RRAGB, Ras-related GTP-binding protein B, Homo sapiens

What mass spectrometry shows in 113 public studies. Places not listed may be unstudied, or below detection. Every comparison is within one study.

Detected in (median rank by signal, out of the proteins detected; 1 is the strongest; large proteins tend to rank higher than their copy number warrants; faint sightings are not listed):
microglia; rank 1100 of 7200 (1 study)
HFF-1 cells (Homo sapiens with Monkeypox virus); rank 890 of 3000 (1 study)
iPSC-derived dopaminergic neurons; rank 1600 of 8800 (1 study)
IMR-90 cells; rank 2200 of 8500 (1 study)
thoracic aorta; rank 2000 of 6800 (1 study)
DKFZ-BT66 cells; rank 1800 of 5700 (1 study)
HFF-1 cells; rank 1900 of 6000 (2 studies, 960 to 2800)
pluripotent stem cells; rank 1800 of 5600 (1 study)
A2780 cells; rank 2100 of 7300 (1 study)
DKFZ-BT40 cells; rank 1900 of 5600 (1 study)
HFFF2 cells (Homo sapiens with Human betaherpesvirus 5); rank 2100 of 6800 (1 study)
iPSC-derived midbrain progenitor cells; rank 2100 of 6700 (1 study)
small airway; rank 1300 of 2600 (1 study)
epithelium overlying fibroblastic foci; rank 1300 of 2500 (1 study)
hepatocyte-like cells; rank 1500 of 3300 (1 study)
HT-1080 cells; rank 2500 of 8900 (1 study)
HT-29 cells; rank 2700 of 9400 (2 studies, 2200 to 3200)
BT-549 cells; rank 2400 of 7500 (1 study)
HFFF2 cells; rank 2300 of 6700 (1 study)
trophectoderm-like cells; rank 2700 of 8600 (1 study)
epidermis; rank 1600 of 2600 (1 study)
kidney tubular epithelial cells; rank 3000 of 9200 (1 study)
skin-derived mast cells; rank 2000 of 4100 (1 study)
OKF6/TERT1 cells; rank 2100 of 4100 (1 study)
honeycomb cyst airway; rank 2000 of 3500 (1 study)
K029A cells; rank 2700 of 6600 (1 study)
renal proximal tubular epithelial cells (Homo sapiens with BK polyomavirus); rank 2900 of 7500 (1 study)
HCT-15 cells; rank 2500 of 5400 (1 study)
fibroblastic foci; rank 1700 of 2700 (1 study)
renal proximal tubular epithelial cells; rank 2900 of 7500 (1 study)
bile duct; rank 2300 of 4600 (1 study)
induced neurons; rank 2900 of 7600 (3 studies, 2800 to 6000)
prefrontal cortex; rank 3200 of 8500 (1 study)
A673 cells; rank 2700 of 6300 (1 study)
MIA PaCa-2 cells; rank 3200 of 8600 (1 study)
A549 cells; rank 3000 of 7300 (6 studies, 2400 to 4100)
A549 cells (Homo sapiens with Simian adenovirus Y25 with Severe acute respiratory syndrome coronavirus 2); rank 2900 of 6400 (1 study)
lymphoma cell lines; rank 3500 of 9100 (1 study)
fibroblasts (Homo sapiens with Murine respirovirus); rank 3100 of 7300 (1 study)
HFFF-TERT fibroblasts (Homo sapiens with human cytomegalovirus); rank 2800 of 5800 (1 study)
PSN1 cells; rank 3500 of 8900 (1 study)
HFFF-TERT fibroblasts (Homo sapiens with Human betaherpesvirus 5); rank 3100 of 7000 (2 studies, 2100 to 4200)
HaCaT cells; rank 3300 of 7700 (2 studies, 3200 to 3400)
low-grade serous ovarian carcinoma cell lines; rank 2800 of 5500 (1 study)
liver; rank 2500 of 4500 (3 studies, 2400 to 2800)
pheochromocytoma cells; rank 2300 of 3600 (1 study)
proximal tubular epithelial cells; rank 3100 of 6400 (1 study)
GSC456 glioblastoma stem cells; rank 3300 of 7000 (1 study)
hepatic progenitor cells; rank 2300 of 3400 (1 study)
iPSC-derived retinal pigment epithelium; rank 3500 of 7600 (1 study)
liver spheroids; rank 3100 of 5900 (1 study)
brain organoids (Homo sapiens with Oropouche virus); rank 2900 of 5200 (1 study)
colon cancer cells; rank 3200 of 6100 (1 study)
HCCLM3 cells; rank 3100 of 5800 (1 study)
urothelial cells (Homo sapiens with BK polyomavirus); rank 3600 of 7500 (1 study)
nasal mucosa; rank 2600 of 4000 (1 study)
PANC-1 cells; rank 3800 of 8400 (3 studies, 2600 to 4800)
urothelial cells; rank 3600 of 7500 (1 study)
hippocampal graft (Homo sapiens with Mus musculus); rank 3700 of 7600 (1 study)
ARPE-19 cells; rank 3800 of 8300 (1 study)
iPSC-derived cardiomyocytes; rank 3400 of 6700 (2 studies, 1700 to 5200)
K562 cells; rank 3600 of 7400 (4 studies, 2600 to 4600)
MEL202 R625G-DEG cells; rank 3800 of 7900 (1 study)
T cells; rank 3000 of 4900 (2 studies)
leukemic stem/progenitor cells; rank 3800 of 7800 (1 study)
fibroblasts; rank 3600 of 7000 (2 studies, 3200 to 4000)
SH-SY5Y cells; rank 4200 of 9500 (2 studies, 3400 to 5000)
HepG2 cells; rank 3900 of 8000 (4 studies, 3200 to 4000)
hippocampus; rank 3000 of 4800 (1 study)
SW1463 cells; rank 4000 of 8600 (1 study)
patient-derived tumoroids; rank 3600 of 6600 (1 study)
fibroblasts (Homo sapiens with Human betaherpesvirus 5); rank 3600 of 6900 (1 study)
cholangiocytes; rank 3800 of 7500 (1 study)
MDA-MB-468 cells; rank 3300 of 5600 (1 study)
HaCaT cells (Homo sapiens with Human alphaherpesvirus 1); rank 3400 of 5800 (1 study)
stem cell-derived cerebral organoids; rank 3400 of 5600 (1 study)
THP-1 macrophages (Homo sapiens with Vaccinia virus); rank 3900 of 7200 (1 study)
head and neck squamous cell carcinoma tumor; rank 4400 of 9200 (1 study)
iPSC-derived cortical neurons; rank 3200 of 4600 (1 study)
induced pluripotent stem cells; rank 4100 of 7800 (1 study)
mobilized peripheral blood CD34+ cells; rank 4300 of 8300 (1 study)
THP-1 macrophages; rank 4200 of 7100 (1 study)
medulloblastoma; rank 4200 of 7200 (1 study)
differentiated neural progenitor cells; rank 4100 of 5900 (1 study)
iPSC-derived midbrain dopaminergic neurons; rank 4500 of 6800 (2 studies, 4300 to 4700)
A549-ACE2 cells; rank 4400 of 6300 (1 study)
fibroblasts (Homo sapiens with human cytomegalovirus); rank 4600 of 6600 (1 study)
LM2 cells; rank 4800 of 7100 (1 study)
SUM159PT cells; rank 4900 of 7200 (1 study)
iPSC-derived macrophages; rank 6200 of 9100 (1 study)

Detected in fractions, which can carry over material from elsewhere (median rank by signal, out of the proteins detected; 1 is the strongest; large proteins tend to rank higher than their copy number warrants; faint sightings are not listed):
HEK293T cells, lysosomes; rank 690 of 2700 (1 study)
rhabdomyosarcoma cells, membranes; rank 1300 of 4500 (1 study)

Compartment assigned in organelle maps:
cytosol; NCI-H1568 cells, A549 cells

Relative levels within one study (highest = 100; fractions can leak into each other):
pleura cancer cell lines 100, thyroid cancer cells 82, central nervous system cancer cell lines 72, kidney cancer cell lines 70, down to bone cancer cell lines 35
COG-LL-355h cells 100, COG-LL-394h cells 84, NALM-16 cells 52, ALL-PO cells 49, down to MOLT-16 cells 7
HLF cells 100, HuH-6 cells 90, HLE cells 89, SNU-387 cells 82, down to Huh7 cells 39
HLF cells 100, HLE cells 90, Huh-6 cells 90, SNU-387 cells 83, down to Huh7 cells 39

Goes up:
gefitinib (48 h) vs untreated, both with control siRNA, in human A431 epidermoid carcinoma cells: 1.4-fold (n=3)
neurons vs neural progenitor cells, in cortical neurons differentiated from human induced pluripotent stem cells vs neural progenitor cells differentiated from human induced pluripotent stem cells: 1.7-fold (n=6)
Torin2 (24 h) vs DMSO, in human HMC3 microglial cells: 1.7-fold (n=3)
serum starvation (0.01% FBS, 1 day) vs complete medium, in proliferative early-passage human IMR90 lung fibroblasts: 2.2-fold (n=3)
Ngn2-induced neurons (18 days) vs hiPSCs, in human hiPSC-derived Ngn2-induced neurons vs human hiPSCs: 8.9-fold (n=2)
day 2 vs day 0 of neuronal differentiation, in H9 human embryonic stem cells differentiating into induced neurons by NGN2 induction: 1.4-fold (n=2)
day 4 vs day 0 of neuronal differentiation, in H9 human embryonic stem cells differentiating into induced neurons by NGN2 induction: 1.7-fold (n=2)
day 6 vs day 0 of neuronal differentiation, in H9 human embryonic stem cells differentiating into induced neurons by NGN2 induction: 1.7-fold (n=2)
day 8 vs day 0 of neuronal differentiation, in H9 human embryonic stem cells differentiating into induced neurons by NGN2 induction: 1.6-fold (n=2); this study has 2 more such comparisons
day 7 of neuronal induction vs undifferentiated iPSCs, in human iPSC-derived cells carrying doxycycline-inducible NGN2, cultured feeder-free: 2.1-fold (n=3)
day 14 of neuronal induction vs undifferentiated iPSCs, in human iPSC-derived cells carrying doxycycline-inducible NGN2, cultured feeder-free: 2.6-fold (n=3)
day 17 of differentiation vs day 0, in human induced pluripotent stem cells differentiated into keratinocytes in culture: 5.4-fold (n=5)
day 11 of differentiation vs day 0 iPSCs, in human Ff-I01 iPSCs differentiated into hepatocyte-like cells in 2D culture: 1.8-fold (n=3)
heat shock (1 h recovery) vs mock shock, in NP-40-soluble proteins of human K562 cells: 2.1-fold (n=3)
MYLIP knockdown vs non-targeting control, in lysosomes isolated by Lyso-IP from human K562 CRISPRi cells (total lysosomal extract): 1.6-fold (n=3)
TGF-β1 (10 days) vs untreated, in human MCF10A cells: 1.6-fold (n=2)
hypoxia (1% O2) vs normoxia, in mitochondria isolated from human MCF-7 cells: 3.8-fold
RMC-7977 (168 h) vs DMSO, in human PANC-1 pancreatic cancer cells: 1.7-fold (n=3)
day 3 vs day 0 of neuronal induction, 2D culture, in human ReNcell neural stem cells differentiated into neurons: 1.4-fold (n=2)
day 8 vs day 0 of neuronal induction, 2D culture, in human ReNcell neural stem cells differentiated into neurons: 1.5-fold (n=2)
day 18 vs day 0 of neuronal induction, 2D culture, in human ReNcell neural stem cells differentiated into neurons: 1.6-fold (n=2)
day 3 vs day 0 of neuronal induction, 3D culture, in human ReNcell neural stem cells differentiated into neurons: 1.5-fold (n=2); this study has 2 more such comparisons
palbociclib 6 days vs 2 days, in human RPE1 cells arrested in G1 with palbociclib: 1.4-fold (n=3)
10 µM TBBPA vs DMSO (8 days), in in vitro differentiated human SGBS adipocytes: 1.7-fold (n=4)
MVA infection (12 h) vs mock-infected (12 h), in PMA-differentiated human THP-1 macrophages: 1.6-fold (n=2)
MVA infection with cytosine arabinoside (12 h) vs mock-infected (12 h), in PMA-differentiated human THP-1 macrophages: 1.6-fold (n=2)

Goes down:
ancestral SARS-CoV-2 (7 days) vs UV-inactivated ancestral virus, in human Calu-3 lung adenocarcinoma cells: 1.4-fold (n=3)
hypoxia (1% O2, 1 week) vs normoxia (21% O2), in human HEK293 wild-type cells: 3-fold (n=3)
LYSET knockout vs wild type, in lysosomes purified from human HEK293T cells: 3.6-fold (n=3)
passage 0 vs day 17 of differentiation, in human induced pluripotent stem cells differentiated into keratinocytes in culture: 1.8-fold (n=5)
chronic BRAF-inhibitor resistant vs parental, both DMSO-treated, in human K029A melanoma cells: 1.9-fold (n=3)
ATP6V1E1 knockdown vs non-targeting control, in lysosomes isolated by Lyso-IP from human K562 CRISPRi cells (total lysosomal extract): 2-fold (n=3)
12 h after enzymatic dissociation vs undissociated monolayer, in human induced pluripotent stem cell-derived retinal pigment epithelium monolayers: 1.5-fold (n=3)
48 h after enzymatic dissociation vs undissociated monolayer, in human induced pluripotent stem cell-derived retinal pigment epithelium monolayers: 1.9-fold (n=3)

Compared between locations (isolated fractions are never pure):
immune-enriched vs tumor-enriched cellular neighborhood, in archival FFPE triple-negative breast cancer tissue, laser-microdissected cellular neighborhoods: 1.8-fold higher (n=4)
fibroblastic foci vs IPF alveoli, in laser-capture microdissected formalin-fixed lung tissue from humans: 2.3-fold lower (n=12)
HLE cells vs PH5CH hepatocytes, in Homo sapiens: 1.7-fold higher (n=3)

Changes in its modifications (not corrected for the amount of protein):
S4 phosphorylation (Q5VZM2): 2 µM rosiglitazone vs solvent control, in differentiated human SGBS adipocytes at day 12: 6.8-fold lower (n=4)
S4 phosphorylation (Q5VZM2): differentiated adipocytes (solvent) vs preadipocytes, in differentiated human SGBS adipocytes at day 12 vs human SGBS preadipocytes: 3-fold higher (n=4)
S4 phosphorylation (Q5VZM2): 8 days vs 0 min of differentiation, in human pluripotent stem cells differentiating into cerebral organoids: 1.5-fold higher (n=4)